# Saccharomyces cerevisiae RPS29A (Small ribosomal subunit protein uS14A)

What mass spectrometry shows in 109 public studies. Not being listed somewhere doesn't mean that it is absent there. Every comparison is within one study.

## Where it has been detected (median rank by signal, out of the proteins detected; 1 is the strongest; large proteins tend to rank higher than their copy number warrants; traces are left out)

• cultured cells: rank 310 of 2800 (90 studies, middle half 170 to 540)
• meiotic cells: rank 520 of 2600 (1 study)
• colonies: rank 630 of 2500 (1 study)

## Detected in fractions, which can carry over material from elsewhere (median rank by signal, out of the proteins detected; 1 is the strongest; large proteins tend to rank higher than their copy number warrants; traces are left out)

• cultured cells, 78,000 g pellet: rank 95 of 2800 (1 study)
• cultured cells, 24,000 g pellet: rank 130 of 3400 (1 study)
• cultured cells, nucleus: rank 130 of 3300 (1 study)
• cultured cells, 12,000 g pellet: rank 170 of 3600 (1 study)
• cultured cells, insoluble fraction: rank 160 of 2800 (1 study)
• cultured cells, cytosol: rank 160 of 2600 (1 study)
• cultured cells, 1,000 g pellet: rank 230 of 3900 (1 study)
• cultured cells, 6,000 g pellet: rank 250 of 4000 (1 study)
• cultured cells, 3,000 g pellet: rank 280 of 3900 (1 study)
• cultured cells, crude membranes: rank 320 of 3500 (1 study)
• cultured cells, size-exclusion fraction 5 (high molecular weight): rank 140 of 610 (1 study)
• cultured cells, soluble fraction: rank 240 of 1800 (3 studies, 240 to 720)
• cultured cells, polysome fraction F4: rank 160 of 810 (1 study)
• cultured cells, size-exclusion fraction 6 (high molecular weight): rank 140 of 580 (1 study)
• cultured cells, heavy polysome fraction F5: rank 150 of 680 (1 study)
• cultured cells, polysome fraction F3: rank 190 of 840 (1 study)
• cultured cells, polysome fraction F2 (disomes): rank 220 of 920 (1 study)
• cultured cells, vacuoles: rank 400 of 2000 (1 study)
• cultured cells, ribosomes: rank 430 of 1900 (1 study)
• cultured cells, mitochondria: rank 540 of 2800 (3 studies, 380 to 580)

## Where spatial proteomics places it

• ribosome: yeast cells

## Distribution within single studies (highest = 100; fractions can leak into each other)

• fractions of cultured cells: crude membranes 100, whole 59, carbonate-washed membranes 42, ER membranes, Rtn1 immunoisolation 28
• fractions of cultured cells: 100 kDa filter retentate 100, 50 kDa filter retentate 1, 30 kDa filter retentate 1
• fractions of cultured cells: 78,000 g pellet 100, 24,000 g pellet 36, cytosol 33, 1,000 g pellet 21, down to 6,000 g pellet 14

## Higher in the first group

• 0.45 mM H2O2 (15 min) vs untreated, monosome fraction, in sucrose gradient fractions of formaldehyde-crosslinked cytoplasmic extracts from Saccharomyces cerevisiae BY4741 cells: 5.5-fold (n=4)
• 10 mM 3-AT (15 min) vs untreated, monosome fraction, in sucrose gradient fractions of formaldehyde-crosslinked cytoplasmic extracts from Saccharomyces cerevisiae BY4741 cells: 8.4-fold (n=4)
• 2 h recovery vs YPE growth, wild type, in Saccharomyces cerevisiae cells: 1.8-fold (n=3)
• nocodazole mitotic arrest (90 min) vs early S-phase (30 min) after release from G1, in W303 Saccharomyces cerevisiae cells synchronized in G1 with alpha factor and released: 1.4-fold (n=3)
• atg13 deletion vs wild type, both under nitrogen starvation, in Saccharomyces cerevisiae W303-derived yeast cells: 1.8-fold (n=3)
• atg13 pho81 double deletion vs wild type, both under nitrogen starvation, in Saccharomyces cerevisiae W303-derived yeast cells: 1.6-fold (n=3)

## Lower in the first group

• tunicamycin (4 h) vs untreated, in wild-type Saccharomyces cerevisiae cells grown in SCD medium: 1.8-fold (n=4)
• tunicamycin (4 h) vs untreated, in rpn4 deletion cells, in wild-type Saccharomyces cerevisiae cells grown in SCD medium: 1.7-fold (n=4)
• nitrogen limitation (C/N 30) vs carbon limitation, in Saccharomyces cerevisiae chemostat cultures at dilution rate 0.2 per hour: 1.8-fold (n=2)
• nitrogen limitation (C/N 50) vs carbon limitation, in Saccharomyces cerevisiae chemostat cultures at dilution rate 0.2 per hour: 2.2-fold (n=2)
• ups1Δ vs wild type, in Saccharomyces cerevisiae cells grown in synthetic complete glucose medium: 1.6-fold (n=4)
• Hsf1 depletion with Msn2/Msn4 deletion vs wild type, at 37 °C for 60 min, in Saccharomyces cerevisiae cells: 1.6-fold (n=3)
• 10 h vs 0 h in sporulation medium, in diploid SK1 budding yeast cells: 1.6-fold (n=3)
• 8 mM DTT (2 h) vs untreated, in whole-cell homogenate of Saccharomyces cerevisiae (strain SSY122) cells grown in SCD medium: 1.9-fold (n=3)

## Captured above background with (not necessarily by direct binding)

• Lsm7-TAP pull-down vs total extract, in TAP-tag purifications from Saccharomyces cerevisiae cells vs total protein extract of Saccharomyces cerevisiae cells: quantified only in Lsm7 pull-down (n=3)
• Myc-tagged wild-type Stm1 pull-down vs control pull-down, in anti-Myc pull-downs from Saccharomyces cerevisiae cells: 12-fold (n=3)
• Myc-tagged N-terminal deletion Stm1 pull-down vs control pull-down, in anti-Myc pull-downs from Saccharomyces cerevisiae cells: 11-fold (n=3)
• Stm1 pull-down vs GFP control pull-down, in anti-c-Myc pull-downs from Saccharomyces cerevisiae cells treated with cycloheximide: 8.8-fold (n=3)
• Stm1 deltaIDR pull-down vs GFP control pull-down, in anti-c-Myc pull-downs from Saccharomyces cerevisiae cells treated with cycloheximide: 10-fold (n=3)
• Prp43-TAP pull-down vs untagged control pull-down, in TAP pull-downs from Saccharomyces cerevisiae BY4741 cells grown in YPD: 44-fold (n=4)
• intermembrane space APEX vs no APEX, wild type, in streptavidin pull-downs of biotinylated proteins from isolated mitochondria of Saccharomyces cerevisiae: quantified only in WT IMS-APEX (n=4)

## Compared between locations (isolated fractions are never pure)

• Elo3-isolated ER membranes vs whole cell lysate, in Saccharomyces cerevisiae cells expressing Elo3 bait grown in SCD complete medium: 17-fold lower (n=3)
• Rtn1-isolated ER membranes vs whole cell lysate, in Saccharomyces cerevisiae cells expressing Rtn1 bait grown in SCD complete medium: 11-fold lower (n=3)

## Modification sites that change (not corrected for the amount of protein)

• S25 phosphorylation (P41057): 8 days of starvation vs exponential growth, both untreated, in Saccharomyces cerevisiae cells grown in SD medium: 2.4-fold lower (n=3)